**Snurportin-1 (SNUPN), Gallus gallus [Q5ZI43]**

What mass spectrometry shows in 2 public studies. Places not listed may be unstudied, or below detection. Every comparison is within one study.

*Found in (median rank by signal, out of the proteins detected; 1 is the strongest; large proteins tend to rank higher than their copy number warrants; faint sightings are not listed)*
• midbrain: no. 1400 of 5800 (1 study)

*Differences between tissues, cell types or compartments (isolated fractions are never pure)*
• Gallus gallus embryo cells | migrasomes (collagen) vs cell body | 1.5-fold lower (n=3)
• Gallus gallus embryo cells | migrasomes (trypsin) vs cell body | 1.6-fold lower (n=2)